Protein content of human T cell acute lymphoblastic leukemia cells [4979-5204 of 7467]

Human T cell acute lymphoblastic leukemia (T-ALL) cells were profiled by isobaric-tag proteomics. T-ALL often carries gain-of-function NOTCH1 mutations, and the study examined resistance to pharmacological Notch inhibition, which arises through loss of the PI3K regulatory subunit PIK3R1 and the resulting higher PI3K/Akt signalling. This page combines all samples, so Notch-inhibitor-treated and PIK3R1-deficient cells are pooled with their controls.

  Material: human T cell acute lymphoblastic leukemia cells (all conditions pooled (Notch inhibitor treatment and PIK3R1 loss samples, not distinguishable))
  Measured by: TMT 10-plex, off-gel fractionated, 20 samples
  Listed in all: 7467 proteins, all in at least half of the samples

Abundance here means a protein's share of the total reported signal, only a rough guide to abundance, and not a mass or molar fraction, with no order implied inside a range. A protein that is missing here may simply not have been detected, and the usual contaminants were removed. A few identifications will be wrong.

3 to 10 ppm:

| Gene | Protein name |
| --- | --- |
| ACOX3 | Peroxisomal acyl-coenzyme A oxidase 3 |
| ACTR1B | Beta-centractin |
| ACTR6 | Actin-related protein 6 |
| ALDH1A2 | Retinal dehydrogenase 2 |
| ALKBH3 | Alpha-ketoglutarate-dependent dioxygenase alkB homolog 3 |
| AMD1 | Adenosylmethionine decarboxylase |
| ANTXR2 | Anthrax toxin receptor 2 |
| APOBEC3C | DNA dC->dU-editing enzyme APOBEC-3C |
| ARHGAP9 | Rho GTPase-activating protein 9 |
| ARMCX5 | Armadillo repeat-containing X-linked protein 5 |
| ASCC1 | Activating signal cointegrator 1 complex subunit 1 |
| ASCC2 | Activating signal cointegrator 1 complex subunit 2 |
| ATG12 | Ubiquitin-like protein ATG12 |
| ATG16L1 | Autophagy-related protein 16-1 |
| ATG5 | Autophagy protein 5 |
| ATP6AP2 | ATPase H(+)-transporting lysosomal accessory protein 2 |
| AUTS2 | Autism susceptibility gene 2 protein |
| AZI2 | 5-azacytidine-induced protein 2 |
| B4E171 | Tetraspanin |
| BBS7 | BBSome complex member BBS7 |
| BCKDHB | 2-oxoisovalerate dehydrogenase subunit beta, mitochondrial |
| BCS1L | Mitochondrial chaperone BCS1 |
| BEND4 | BEN domain-containing protein 4 |
| BIN3 | Bridging integrator 3 |
| BLTP3A | Bridge-like lipid transfer protein family member 3A |
| BRWD1 | Bromodomain and WD repeat-containing protein 1 |
| BTN3A3 | Butyrophilin subfamily 3 member A3 |
| C9orf40 | Uncharacterized protein C9orf40 |
| CACNB3 | Voltage-dependent L-type calcium channel subunit beta-3 |
| CALCOCO1 | Calcium-binding and coiled-coil domain-containing protein 1 |
| CAMK2D | Calcium/calmodulin-dependent protein kinase type II subunit delta |
| CCDC77 | Coiled-coil domain-containing protein 77 |
| CCNC | Cyclin-C |
| CD99L2 | CD99 antigen-like protein 2 |
| CDAN1 | Codanin-1 |
| CDK4 | Cyclin-dependent kinase 4 |
| CGN | Cingulin |
| CINP | Cyclin-dependent kinase 2-interacting protein |
| CLDN5 | Claudin-5 |
| CLK1 | Dual specificity protein kinase CLK1 |
| CLPTM1 | Putative lipid scramblase CLPTM1 |
| CLYBL | Citramalyl-CoA lyase, mitochondrial |
| CNOT4 | CCR4-NOT transcription complex subunit 4 |
| COA4 | Cytochrome c oxidase assembly factor 4 homolog, mitochondrial |
| CPS1 | Carbamoyl-phosphate synthase [ammonia], mitochondrial |
| CR2 | Complement receptor type 2 |
| CRACD | Capping protein-inhibiting regulator of actin dynamics |
| CRADD | Death domain-containing protein CRADD |
| CUTC | Copper homeostasis protein cutC homolog |
| CXorf38 | Uncharacterized protein CXorf38 |
| CYB5A | Cytochrome b5 |
| DDX11 | ATP-dependent DNA helicase DDX11 |
| DEPDC1 | DEP domain-containing protein 1A |
| DNAJB4 | DnaJ homolog subfamily B member 4 |
| DNMBP | Dynamin-binding protein |
| DUS4L-BCAP29 | DUS4L-BCAP29 readthrough |
| DYNC2I1 | Cytoplasmic dynein 2 intermediate chain 1 |
| E2F3 | Transcription factor E2F3 |
| EARS2 | Nondiscriminating glutamyl-tRNA synthetase EARS2, mitochondrial |
| EDEM3 | ER degradation-enhancing alpha-mannosidase-like protein 3 |
| EEF2K | Eukaryotic elongation factor 2 kinase |
| EGLN1 | Egl nine homolog 1 |
| EHBP1L1 | EH domain-binding protein 1-like protein 1 |
| EI24 | Etoposide-induced protein 2.4 homolog |
| EIF4G3 | Eukaryotic translation initiation factor 4 gamma 3 |
| EPG5 | Ectopic P granules protein 5 homolog |
| ERICH1 | Glutamate-rich protein 1 |
| ETNK1 | Ethanolamine kinase 1 |
| EXOG | Nuclease EXOG, mitochondrial |
| EYA3 | Protein phosphatase EYA3 |
| FAM118A | Protein FAM118A |
| FAM20B | Glycosaminoglycan xylosylkinase |
| FAM210A | Protein FAM210A |
| FAM221A | Protein FAM221A |
| FBXL20 | F-box/LRR-repeat protein 20 |
| FBXO21 | F-box only protein 21 |
| FBXO45 | F-box/SPRY domain-containing protein 1 |
| FSD1 | Fibronectin type III and SPRY domain-containing protein 1 |
| FUT4 | Alpha-(1,3)-fucosyltransferase 4 |
| FYN | Tyrosine-protein kinase Fyn |
| GIGYF1 | GRB10-interacting GYF protein 1 |
| GLA | Alpha-galactosidase |
| GPCPD1 | Glycerophosphocholine phosphodiesterase GPCPD1 |
| GRAMD1B | Protein Aster-B |
| GTF2H3 | General transcription factor IIH subunit 3 |
| GTPBP6 | Putative GTP-binding protein 6 |
| HOXB4 | Homeobox protein Hox-B4 |
| HSPA2 | Heat shock-related 70 kDa protein 2 |
| IBTK | Inhibitor of Bruton tyrosine kinase |
| IFIT3 | Interferon-induced protein with tetratricopeptide repeats 3 |
| IFT140 | Intraflagellar transport protein 140 homolog |
| INSR | Insulin receptor |
| INTS2 | Integrator complex subunit 2 |
| IQCB1 | IQ calmodulin-binding motif-containing protein 1 |
| ITM2B | Integral membrane protein 2B |
| JADE3 | Protein Jade-3 |
| JAKMIP1 | Janus kinase and microtubule-interacting protein 1 |
| JMJD6 | Bifunctional arginine demethylase and lysyl-hydroxylase JMJD6 |
| KANSL2 | KAT8 regulatory NSL complex subunit 2 |
| KAT2A | Histone acetyltransferase KAT2A |
| KIAA0930 | Uncharacterized protein KIAA0930 |
| KMT2E | Inactive histone-lysine N-methyltransferase 2E |
| KPTN | KICSTOR complex protein kaptin |
| LAGE3 | EKC/KEOPS complex subunit LAGE3 |
| LIMD1 | LIM domain-containing protein 1 |
| LIN37 | Protein lin-37 homolog |
| LPGAT1 | Acyl-CoA:lysophosphatidylglycerol acyltransferase 1 |
| MARS2 | Methionine--tRNA ligase, mitochondrial |
| MED26 | Mediator of RNA polymerase II transcription subunit 26 |
| MIF4GD | MIF4G domain-containing protein |
| MOCS1 | Molybdenum cofactor biosynthesis protein 1 |
| MPP7 | MAGUK p55 subfamily member 7 |
| MRPL30 | Large ribosomal subunit protein uL30m |
| MRPL50 | Large ribosomal subunit protein mL50 |
| MT-ATP6 | ATP synthase F(0) complex subunit a |
| MYSM1 | Deubiquitinase MYSM1 |
| NARF | Nuclear prelamin A recognition factor |
| NCDN | Neurochondrin |
| NCK2 | Cytoplasmic protein NCK2 |
| NDUFAF5 | Arginine-hydroxylase NDUFAF5, mitochondrial |
| NEK4 | Serine/threonine-protein kinase Nek4 |
| NEO1 | Neogenin |
| NKX2-1 | Homeobox protein Nkx-2.1 |
| NKX3-1 | Homeobox protein Nkx-3.1 |
| NOP10 | H/ACA ribonucleoprotein complex subunit 3 |
| NPEPL1 | Probable aminopeptidase NPEPL1 |
| NRBF2 | Nuclear receptor-binding factor 2 |
| NSMCE1 | Non-structural maintenance of chromosomes element 1 homolog |
| NSMCE2 | E3 SUMO-protein ligase NSE2 |
| NSUN4 | 5-cytosine rRNA methyltransferase NSUN4 |
| OCRL | Inositol polyphosphate 5-phosphatase OCRL |
| OGFOD2 | 2-oxoglutarate and iron-dependent oxygenase domain-containing protein 2 |
| OMA1 | Metalloendopeptidase OMA1, mitochondrial |
| OSCP1 | Protein OSCP1 |
| OTUD5 | OTU domain-containing protein 5 |
| PDLIM2 | PDZ and LIM domain protein 2 |
| PDSS1 | All trans-polyprenyl-diphosphate synthase PDSS1 |
| PGRMC2 | Membrane-associated progesterone receptor component 2 |
| PIGG | GPI ethanolamine phosphate transferase 2 |
| PIGO | GPI ethanolamine phosphate transferase 3, catalytic subunit |
| PIK3CB | Phosphatidylinositol 4,5-bisphosphate 3-kinase catalytic subunit beta isoform |
| PITPNM1 | Membrane-associated phosphatidylinositol transfer protein 1 |
| PNPLA6 | Patatin-like phospholipase domain-containing protein 6 |
| POGLUT2 | Protein O-glucosyltransferase 2 |
| POLK | DNA polymerase kappa |
| POLR2I | DNA-directed RNA polymerase II subunit RPB9 |
| POLR3GL | DNA-directed RNA polymerase III subunit RPC7-like |
| PRMT6 | Protein arginine N-methyltransferase 6 |
| PSD4 | PH and SEC7 domain-containing protein 4 |
| PSPH | Phosphoserine phosphatase |
| PTGR2 | Prostaglandin reductase 2 |
| PUS3 | tRNA pseudouridine(38/39) synthase |
| PYCR1 | Pyrroline-5-carboxylate reductase 1, mitochondrial |
| RASSF5 | Ras association domain-containing protein 5 |
| RBBP8 | DNA endonuclease RBBP8 |
| RBIS | Ribosomal biogenesis factor |
| RBM18 | Probable RNA-binding protein 18 |
| RBM48 | RNA-binding protein 48 |
| RBSN | Rabenosyn-5 |
| RCHY1 | RING finger and CHY zinc finger domain-containing protein 1 |
| RFXAP | Regulatory factor X-associated protein |
| RGS14 | Regulator of G-protein signaling 14 |
| RPUSD4 | Pseudouridylate synthase RPUSD4, mitochondrial |
| RTEL1 | Regulator of telomere elongation helicase 1 |
| SDF2L1 | Stromal cell-derived factor 2-like protein 1 |
| SEPHS2 | Selenide, water dikinase 2 |
| SH3BP4 | SH3 domain-binding protein 4 |
| SH3TC1 | SH3 domain and tetratricopeptide repeat-containing protein 1 |
| SHARPIN | Sharpin |
| SLC29A1 | Equilibrative nucleoside transporter 1 |
| SP140L | Nuclear body protein SP140-like protein |
| SQLE | Squalene monooxygenase |
| SRR | Serine racemase |
| SSFA2 | Protein ITPRID2 |
| STARD3NL | STARD3 N-terminal-like protein |
| SULT1A1 | Sulfotransferase 1A1 |
| SURF2 | Surfeit locus protein 2 |
| SYNE1 | Nesprin-1 |
| SZT2 | KICSTOR complex protein SZT2 |
| TADA3 | Transcriptional adapter 3 |
| TAF8 | Transcription initiation factor TFIID subunit 8 |
| TAF9 | Transcription initiation factor TFIID subunit 9 |
| TARS3 | Threonine--tRNA ligase 2, cytoplasmic |
| TATDN3 | Deoxyribonuclease TATDN3 |
| TBC1D4 | TBC1 domain family member 4 |
| TBCEL | Tubulin-specific chaperone cofactor E-like protein |
| TCF25 | Ribosome quality control complex subunit TCF25 |
| TCHP | Trichoplein keratin filament-binding protein |
| TFDP2 | Transcription factor Dp-2 |
| THADA | tRNA (32-2'-O)-methyltransferase regulator THADA |
| THUMPD2 | U6 snRNA (guanine-N(2))-methyltransferase THUMPD2 |
| TIMM21 | Mitochondrial import inner membrane translocase subunit Tim21 |
| TIMM23 | Mitochondrial import inner membrane translocase subunit Tim23 |
| TMEM102 | Transmembrane protein 102 |
| TMEM9 | Proton-transporting V-type ATPase complex assembly regulator TMEM9 |
| TMUB1 | Transmembrane and ubiquitin-like domain-containing protein 1 |
| TOLLIP | Toll-interacting protein |
| TRAPPC13 | Trafficking protein particle complex subunit 13 |
| TRAPPC2L | Trafficking protein particle complex subunit 2-like protein |
| TREX1 | Three-prime repair exonuclease 1 |
| TRIM41 | E3 ubiquitin-protein ligase TRIM41 |
| TRIP4 | Activating signal cointegrator 1 |
| TRMT2B | tRNA (uracil-5-)-methyltransferase homolog B |
| TSC1 | Hamartin |
| TST | Thiosulfate sulfurtransferase |
| UNC13B | Protein unc-13 homolog B |
| USP42 | Ubiquitin carboxyl-terminal hydrolase 42 |
| V9GYY5 | Nucleolar protein 12 |
| WDFY1 | WD repeat and FYVE domain-containing protein 1 |
| WDR47 | WD repeat-containing protein 47 |
| WDR7 | WD repeat-containing protein 7 |
| WDTC1 | WD and tetratricopeptide repeats protein 1 |
| XPNPEP3 | Xaa-Pro aminopeptidase 3 |
| YOD1 | Ubiquitin thioesterase OTU1 |
| ZBED1 | E3 SUMO-protein ligase ZBED1 |
| ZFYVE1 | Zinc finger FYVE domain-containing protein 1 |
| ZGRF1 | 5'-3' DNA helicase ZGRF1 |
| ZNF187 | Zinc finger and SCAN domain-containing protein 26 |
| ZNF273 | Zinc finger protein 273 |
| ZNF493 | Zinc finger protein 493 |
| ZNF611 | Zinc finger protein 611 |
| ZNF668 | Zinc finger protein 668 |
| ZNF724 | Zinc finger protein 724 |
| ZNF773 | Zinc finger protein 773 |
| ZNHIT2 | Zinc finger HIT domain-containing protein 2 |
| ZSCAN29 | Zinc finger and SCAN domain-containing protein 29 |